# Rattus norvegicus Ggt5 – Glutathione hydrolase 5 proenzyme [Q9QWE9]

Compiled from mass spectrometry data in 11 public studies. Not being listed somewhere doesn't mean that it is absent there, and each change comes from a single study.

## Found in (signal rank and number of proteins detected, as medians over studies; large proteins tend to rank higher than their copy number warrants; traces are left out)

- glomerulus [no. 760 of 6200 (1 study)]
- kidney tubules [no. 1600 of 5900 (1 study)]
- heart [no. 2000 of 5200 (4 studies, 1200 to 3400)]
- skeletal muscle [no. 1200 of 1700 (1 study)]
- neurointermediate lobe of pituitary [no. 3400 of 7800 (1 study)]
- liver [no. 2400 of 3600 (4 studies, 1400 to 4600)]
- spinal cord [no. 3300 of 7100 (1 study)]
- bone marrow mesenchymal stromal cells [no. 4000 of 7300 (1 study)]

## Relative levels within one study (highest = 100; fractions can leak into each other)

- microvascular fragment spheroids 100, angiotumoroids 13

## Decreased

- angiotumoroid (tumor cells plus microvascular fragments) vs microvascular fragment spheroid, in angiotumoroids of primary rat breast tumor cells co-cultured with adipose-derived microvascular fragments in low-attachment culture vs spheroids of rat adipose-derived microvascular fragments grown in low-attachment culture: 7-fold (n=4)

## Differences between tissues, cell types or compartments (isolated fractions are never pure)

- tubules vs glomeruli, after ex vivo perifusion, in Rattus norvegicus: 4.2-fold lower (n=3)